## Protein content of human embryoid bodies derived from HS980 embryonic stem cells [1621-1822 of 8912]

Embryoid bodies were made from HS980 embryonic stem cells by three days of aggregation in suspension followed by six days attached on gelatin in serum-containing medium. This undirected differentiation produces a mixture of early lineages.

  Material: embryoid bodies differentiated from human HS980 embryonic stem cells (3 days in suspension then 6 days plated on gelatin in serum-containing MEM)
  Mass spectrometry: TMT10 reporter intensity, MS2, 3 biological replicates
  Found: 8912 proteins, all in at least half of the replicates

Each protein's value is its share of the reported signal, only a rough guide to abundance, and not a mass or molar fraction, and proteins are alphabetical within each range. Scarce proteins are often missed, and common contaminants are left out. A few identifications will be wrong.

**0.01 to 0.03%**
Gene,Description
ACAD9,"Complex I assembly factor ACAD9, mitochondrial"
ACAT2,"Acetyl-CoA acetyltransferase, cytosolic"
ACOT7,Cytosolic acyl coenzyme A thioester hydrolase
ACSF2,"Medium-chain acyl-CoA ligase ACSF2, mitochondrial"
ACTL6A,Actin-like protein 6A
ADI1,Acireductone dioxygenase
ADNP,Activity-dependent neuroprotector homeobox protein
ALDH16A1,Aldehyde dehydrogenase family 16 member A1
ALDH1B1,"Aldehyde dehydrogenase X, mitochondrial"
ANP32B,Acidic leucine-rich nuclear phosphoprotein 32 family member B
AP1G1,AP-1 complex subunit gamma-1
AP1M1,AP-1 complex subunit mu-1
ARFGAP3,ADP-ribosylation factor GTPase-activating protein 3
ARHGDIA,Rho GDP-dissociation inhibitor 1
ATP1B1,Sodium/potassium-transporting ATPase subunit beta-1
ATXN2,Ataxin 2
BAG3,BAG family molecular chaperone regulator 3
BCCIP,BRCA2 and CDKN1A-interacting protein
BDH2,Dehydrogenase/reductase SDR family member 6
BROX,BRO1 domain-containing protein BROX
BUB1B,Mitotic checkpoint serine/threonine-protein kinase BUB1 beta
CARMIL1,F-actin-uncapping protein LRRC16A
CD55,Complement decay-accelerating factor
CDC23,Cell division cycle protein 23 homolog
CDK12,Cyclin-dependent kinase 12
CEMIP2,Cell surface hyaluronidase CEMIP2
CHMP1A,Charged multivesicular body protein 1a
CIAPIN1,Anamorsin
CMTR1,Cap-specific mRNA (nucleoside-2'-O-)-methyltransferase 1
COG2,Conserved oligomeric Golgi complex subunit 2
COL6A2,Collagen alpha-2(VI) chain
CPSF7,Cleavage and polyadenylation specificity factor subunit 7
CSK,Tyrosine-protein kinase CSK
CSTF2T,Cleavage stimulation factor subunit 2 tau variant
CTSB,Cathepsin B
DCTN4,Dynactin subunit 4
DDI2,Protein DDI1 homolog 2
DDOST,Dolichyl-diphosphooligosaccharide--protein glycosyltransferase 48 kDa subunit
DDX10,Probable ATP-dependent RNA helicase DDX10
DDX52,Probable ATP-dependent RNA helicase DDX52
DLGAP5,Disks large-associated protein 5
DNAJC3,DnaJ homolog subfamily C member 3
DNMT3A,DNA (cytosine-5)-methyltransferase 3A
DTYMK,Thymidylate kinase
DYNC2H1,Cytoplasmic dynein 2 heavy chain 1
EHBP1,EH domain-binding protein 1
EHMT2,Histone-lysine N-methyltransferase EHMT2
EIF2AK4,eIF-2-alpha kinase GCN2
EIF2B3,Translation initiation factor eIF2B subunit gamma
EIF3F,Eukaryotic translation initiation factor 3 subunit F
EIF3J,Eukaryotic translation initiation factor 3 subunit J
EIF4H,Eukaryotic translation initiation factor 4H
ELOC,Elongin-C
EP300,Histone acetyltransferase p300
ERMP1,Endoplasmic reticulum metallopeptidase 1
FAM50A,Protein FAM50A
FLOT1,Flotillin-1
FRAS1,Extracellular matrix organizing protein FRAS1
GALNT7,N-acetylgalactosaminyltransferase 7
GAPVD1,GTPase-activating protein and VPS9 domain-containing protein 1
GATAD2A,Transcriptional repressor p66-alpha
GEMIN4,Gem-associated protein 4
GGCT,Gamma-glutamylcyclotransferase
GIT1,ARF GTPase-activating protein GIT1
GLO1,Lactoylglutathione lyase
GNA11,Guanine nucleotide-binding protein subunit alpha-11
GNA13,Guanine nucleotide-binding protein subunit alpha-13
GNAS,Guanine nucleotide-binding protein G(s) subunit alpha isoforms short
GNL2,Nucleolar GTP-binding protein 2
GOLM1,Golgi membrane protein 1
GOPC,Golgi-associated PDZ and coiled-coil motif-containing protein
GRB2,Growth factor receptor-bound protein 2
GRHPR,Glyoxylate reductase/hydroxypyruvate reductase
GSK3B,Glycogen synthase kinase-3 beta
H0YHG0,DnaJ homolog subfamily C member 14
H1-0,Histone H1.0
HAT1,Histone acetyltransferase type B catalytic subunit
HEBP1,Heme-binding protein 1
HEPH,Hephaestin
HIBCH,"3-hydroxyisobutyryl-CoA hydrolase, mitochondrial"
HMGN2,Non-histone chromosomal protein HMG-17
HOOK3,Protein Hook homolog 3
HSD17B12,Very-long-chain 3-oxoacyl-CoA reductase
IGBP1,Immunoglobulin-binding protein 1
IGF1R,Insulin-like growth factor 1 receptor
IGSF3,Immunoglobulin superfamily member 3
ILKAP,Integrin-linked kinase-associated serine/threonine phosphatase 2C
JPT2,Jupiter microtubule associated homolog 2
KIF16B,Kinesin-like protein KIF16B
KIF2A,Kinesin-like protein KIF2A
KYAT3,Kynurenine--oxoglutarate transaminase 3
LAD1,Ladinin-1
LAS1L,Ribosomal biogenesis protein LAS1L
LMAN1,Protein ERGIC-53
LMCD1,LIM and cysteine-rich domains protein 1
LRRN1,Leucine-rich repeat neuronal protein 1
METAP1,Methionine aminopeptidase 1
MSH3,DNA mismatch repair protein Msh3
MTDH,Protein LYRIC
MYL6B,Myosin light chain 6B
MYO1E,Unconventional myosin-Ie
NAA10,N-alpha-acetyltransferase 10
NAGK,N-acetyl-D-glucosamine kinase
NCBP1,Nuclear cap-binding protein subunit 1
NDRG1,Protein NDRG1
NDUFA2,NADH dehydrogenase [ubiquinone] 1 alpha subcomplex subunit 2
NECTIN2,Nectin-2
NEDD4L,E3 ubiquitin-protein ligase NEDD4-like
NEK9,Serine/threonine-protein kinase Nek9
NIPSNAP1,Protein NipSnap homolog 1
NOL11,Nucleolar protein 11
NOL6,Nucleolar protein 6
NOP14,Nucleolar protein 14
NT5C2,Cytosolic purine 5'-nucleotidase
NUP88,Nuclear pore complex protein Nup88
OSBPL8,Oxysterol-binding protein-related protein 8
OTUB1,Ubiquitin thioesterase OTUB1
OXCT1,"Succinyl-CoA:3-ketoacid coenzyme A transferase 1, mitochondrial"
PAPSS1,Bifunctional 3'-phosphoadenosine 5'-phosphosulfate synthase 1
PDCD10,Programmed cell death protein 10
PFN2,Profilin
PGP,Glycerol-3-phosphate phosphatase
PHIP,PH-interacting protein
PKN2,Serine/threonine-protein kinase N2
PLEKHA5,Pleckstrin homology domain-containing family A member 5
PLXNB2,Plexin-B2
POLDIP2,Polymerase delta-interacting protein 2
POLR1E,DNA-directed RNA polymerase I subunit RPA49
PPIL1,Peptidyl-prolyl cis-trans isomerase-like 1
PPP4R3A,Serine/threonine-protein phosphatase 4 regulatory subunit 3A
PRKAR2A,cAMP-dependent protein kinase type II-alpha regulatory subunit
PSMB1,Proteasome subunit beta type-1
PSMB3,Proteasome subunit beta type-3
PWP1,Periodic tryptophan protein 1 homolog
QKI,KH domain-containing RNA-binding protein QKI
RAB18,Ras-related protein Rab-18
RABGAP1,Rab GTPase-activating protein 1
RASA1,Ras GTPase-activating protein 1
RBBP4,Histone-binding protein RBBP4
RBM12,RNA-binding protein 12
RBM19,Probable RNA-binding protein 19
RBM47,RNA-binding protein 47
RBM5,RNA-binding protein 5
RFC3,Replication factor C subunit 3
RFC4,Replication factor C subunit 4
RFC5,Replication factor C subunit 5
RIGI,Antiviral innate immune response receptor RIG-I
RPL19,Large ribosomal subunit protein eL19
RPL29,Large ribosomal subunit protein eL29
RPS13,Small ribosomal subunit protein uS15
RPS6KA3,Ribosomal protein S6 kinase alpha-3
SACS,Sacsin
SALL4,Sal-like protein 4
SAR1A,Small COPII coat GTPase SAR1A
SBNO1,Protein strawberry notch homolog 1
SCP2,Sterol carrier protein 2
SEC24B,Protein transport protein Sec24B
SEMA4C,Semaphorin-4C
SEMA6A,Semaphorin-6A
SF3A2,Splicing factor 3A subunit 2
SH3BGRL,Adapter SH3BGRL
SLC25A1,"Tricarboxylate transport protein, mitochondrial"
SLMAP,Sarcolemmal membrane-associated protein
SMARCAD1,SWI/SNF-related matrix-associated actin-dependent regulator of chromatin subfamily A containing DEAD/H box 1
SMU1,WD40 repeat-containing protein SMU1
SNRPB,Small nuclear ribonucleoprotein-associated proteins B and B'
SOD1,Superoxide dismutase [Cu-Zn]
SORL1,Sortilin-related receptor
SPCS3,Signal peptidase complex subunit 3
SRP9,Signal recognition particle 9 kDa protein
SRPK1,SRSF protein kinase 1
SRSF11,Serine/arginine-rich splicing factor 11
SRSF2,Serine/arginine-rich splicing factor 2
STX5,Syntaxin-5
STX7,Syntaxin-7
SYNRG,Synergin gamma
TPM2,Beta tropomyosin isoform
TRMT10C,tRNA methyltransferase 10 homolog C
TSFM,"Elongation factor Ts, mitochondrial"
TSG101,Tumor susceptibility gene 101 protein
TTC1,Tetratricopeptide repeat protein 1
TUBA1C,Tubulin alpha-1C chain
TUBB2A,Tubulin beta-2A chain
TXLNG,Gamma-taxilin
U2AF1,Splicing factor U2AF 35 kDa subunit
UBAP2,Ubiquitin-associated protein 2
UBE2N/UBE2NL,Ubiquitin-conjugating enzyme E2 N
UPF3B,Regulator of nonsense transcripts 3B
USP39,Ubiquitin carboxyl-terminal hydrolase 39
UTP6,U3 small nucleolar RNA-associated protein 6 homolog
VAPB,Vesicle-associated membrane protein-associated protein B/C
VAV2,Guanine nucleotide exchange factor VAV2
VIRMA,Protein virilizer homolog
WDR12,Ribosome biogenesis protein WDR12
WDR18,WD repeat-containing protein 18
WDR5,WD repeat-containing protein 5
XPOT,Exportin-T
YME1L1,ATP-dependent zinc metalloprotease YME1L1
YTHDF3,YTH domain-containing family protein 3
YY1,Transcriptional repressor protein YY1
ZC3H4,Zinc finger CCCH domain-containing protein 4
ZMYM2,Zinc finger MYM-type protein 2